**Atp7a – Copper-transporting ATPase 1 in Rattus norvegicus [P70705]**

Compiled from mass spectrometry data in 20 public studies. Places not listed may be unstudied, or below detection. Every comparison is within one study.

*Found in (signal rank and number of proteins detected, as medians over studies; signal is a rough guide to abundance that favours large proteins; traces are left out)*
cultured neuronal cells	rank 1700 of 6300 (1 study)
prostate	rank 1400 of 3900 (1 study)
PC12 cells	rank 1700 of 3600 (1 study)
NR8383 cells	rank 2300 of 6000 (1 study)
lung	rank 2700 of 6400 (2 studies, 1800 to 3700)
bone marrow mesenchymal stromal cells	rank 3200 of 7300 (1 study)
cardiomyocytes	rank 2900 of 5500 (1 study)
primitive heart tube	rank 3500 of 7100 (1 study)
kidney	rank 3600 of 7300 (3 studies, 1900 to 4600)
neurointermediate lobe of pituitary	rank 3800 of 7400 (2 studies, 3300 to 4200)
submandibular gland	rank 3100 of 4700 (1 study)
glomerulus	rank 3600 of 6200 (1 study)
kidney tubules	rank 3700 of 5900 (1 study)
heart primordium	rank 4200 of 7200 (1 study)
INS-1E cells	rank 7100 of 10000 (1 study)

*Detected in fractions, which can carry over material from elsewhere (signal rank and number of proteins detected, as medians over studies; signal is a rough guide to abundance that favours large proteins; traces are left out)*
L6 myoblasts, membranes	rank 170 of 6200 (1 study)

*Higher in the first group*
angiotumoroid (tumor cells plus microvascular fragments) vs microvascular fragment spheroid — angiotumoroids of primary rat breast tumor cells co-cultured with adipose-derived microvascular fragments in low-attachment culture vs spheroids of rat adipose-derived microvascular fragments grown in low-attachment culture — 1.9-fold (n=4)
Tbx18 transduction vs GFP transduction — neonatal rat ventricular myocytes in culture — 1.3-fold (n=5)

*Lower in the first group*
7-day myotubes vs undifferentiated myoblasts — membrane-enriched fraction of rat L6 myoblast cell line differentiated into myotubes — 2-fold (n=3)

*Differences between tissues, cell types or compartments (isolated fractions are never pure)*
membrane fraction vs total lysate — Rattus norvegicus INS-1E cells — 2.2-fold higher (n=3)

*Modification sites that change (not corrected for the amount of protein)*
S1427 phosphorylation (P70705): hyperosmotic stress vs untreated — differentiated rat L6 myotubes — 2-fold higher (n=3)
S1455 and/or S1458 phosphorylation (P70705): DNP vs untreated — differentiated rat L6 myotubes — 2.8-fold higher (n=4)
S1455 and/or S1458 phosphorylation (P70705): aripiprazole vs untreated — differentiated rat L6 myotubes — 2.3-fold higher (n=4)
S1455 and/or S1458 phosphorylation (P70705): TPA vs untreated — differentiated rat L6 myotubes — 3.2-fold higher (n=3)
S1455 and/or S1458 phosphorylation (P70705): hyperosmotic stress vs untreated — differentiated rat L6 myotubes — 5.1-fold higher (n=3)
S1465 and/or S1468 phosphorylation (P70705): aripiprazole vs untreated — differentiated rat L6 myotubes — 2.1-fold higher (n=4)
S1478 phosphorylation (P70705): aripiprazole vs untreated — differentiated rat L6 myotubes — quantified only in aripiprazole (n=4)